**Proximity partners of TTC5 K97A mutant versus wild-type TTC5 in human HEK293 cells**

TTC5 recognizes nascent tubulin on ribosomes and recruits SCAPER, which in turn brings in the CCR4-NOT deadenylase to degrade tubulin mRNAs. TurboID fusions of wild-type TTC5 or the point mutant K97A were expressed in TTC5-knockout HEK293 cells, labelled with biotin under DMSO mock treatment, and biotinylated proteins were captured on streptavidin.

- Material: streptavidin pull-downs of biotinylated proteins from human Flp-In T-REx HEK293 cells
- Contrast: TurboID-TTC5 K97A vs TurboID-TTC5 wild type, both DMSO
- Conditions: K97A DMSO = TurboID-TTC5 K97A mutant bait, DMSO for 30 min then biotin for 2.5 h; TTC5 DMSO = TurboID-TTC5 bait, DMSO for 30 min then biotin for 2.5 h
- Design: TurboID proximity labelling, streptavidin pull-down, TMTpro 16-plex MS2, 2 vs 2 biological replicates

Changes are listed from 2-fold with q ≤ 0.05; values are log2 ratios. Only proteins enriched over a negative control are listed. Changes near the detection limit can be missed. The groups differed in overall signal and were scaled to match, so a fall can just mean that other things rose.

Of 1572 proteins tested, none was higher and 1 lower in “K97A DMSO” than in “TTC5 DMSO”.

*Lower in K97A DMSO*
gene	log2_fold_change
SCAPER	-2.0

SCAPER is labelled less by the K97A mutant. This points to lysine 97 of TTC5 being needed to bring SCAPER close to TTC5.